## Drosophila melanogaster Succinate--CoA ligase [ADP/GDP-forming] subunit alpha, mitochondrial (Scsalpha1)

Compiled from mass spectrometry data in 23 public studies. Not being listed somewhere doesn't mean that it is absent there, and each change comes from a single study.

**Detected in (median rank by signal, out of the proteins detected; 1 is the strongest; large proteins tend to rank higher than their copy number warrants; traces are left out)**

- flight muscle	rank 69 of 2200 (1 study)
- head	rank 100 of 4600 (4 studies, 28 to 190)
- prepupa	rank 280 of 6900 (1 study)
- whole body	rank 200 of 3100 (3 studies, 58 to 340)
- S2R+ cells	rank 400 of 4200 (1 study)
- embryo	rank 270 of 1600 (1 study)
- female reproductive tract	rank 320 of 1700 (1 study)
- larva	rank 610 of 5100 (2 studies, 300 to 930)
- testis	rank 650 of 5700 (1 study)
- trachea	rank 260 of 700 (1 study)
- S2 cells	rank 410 of 1400 (1 study)
- S2 cells (Drosophila melanogaster with Cricket paralysis virus)	rank 420 of 1400 (1 study)
- male accessory gland	rank 490 of 1500 (1 study)
- midgut	rank 590 of 1900 (2 studies, 380 to 800)

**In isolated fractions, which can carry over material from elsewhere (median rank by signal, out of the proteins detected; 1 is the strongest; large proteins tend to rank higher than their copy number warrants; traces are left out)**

- brain, mitochondria	rank 72 of 2000 (1 study)
- L2-4 cells, soluble nuclear extract	rank 270 of 3800 (1 study)
- S2 cells, lipid droplets	rank 370 of 4100 (1 study)
- Kc167 cells, nucleus	rank 410 of 3600 (1 study)
- L2-4 cells, membranes	rank 440 of 3900 (1 study)
- L2-4 cells, chromatin	rank 460 of 3400 (1 study)
- L2-4 cells, final pellet	rank 680 of 3300 (1 study)
- L2-4 cells, cytoplasm	rank 790 of 3300 (1 study)
- embryo, nucleus	rank 920 of 3600 (1 study)

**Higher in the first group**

- POLγ exonuclease-deficient mtDNA mutator vs tamas wild-type control — fat body of third instar Drosophila melanogaster larvae — 1.7-fold (n=4)
- P. entomophila infection (6 h) vs uninfected — dissected guts of adult male Drosophila melanogaster — 2.2-fold (n=5)
- P. entomophila infection (16 h) vs uninfected — dissected guts of adult male Drosophila melanogaster — 2.7-fold (n=5)
- P. entomophila infection (16 h) vs uninfected — dissected guts of adult female Drosophila melanogaster — 3.5-fold (n=5)

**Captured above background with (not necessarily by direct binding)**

- Golgi Mgat2-TurboID vs cytosolic V5-TurboID labeling — NeutrAvidin pull-downs of biotinylated proteins from fat body of Drosophila melanogaster larvae 6 h after wing imaginal disc ablation — 7.6-fold (n=3)
- ER BirA*G3-ER vs cytosolic V5-TurboID labeling — NeutrAvidin pull-downs of biotinylated proteins from fat body of Drosophila melanogaster larvae 6 h after wing imaginal disc ablation — 9.8-fold (n=3)
- Golgi Mgat2-TurboID vs cytosolic V5-TurboID labeling — NeutrAvidin pull-downs of biotinylated proteins from fat body of Drosophila melanogaster larvae 0 h after wing imaginal disc ablation — 3.6-fold (n=3)
- ER BirA*G3-ER vs cytosolic V5-TurboID labeling — NeutrAvidin pull-downs of biotinylated proteins from fat body of Drosophila melanogaster larvae 0 h after wing imaginal disc ablation — 5.6-fold (n=3)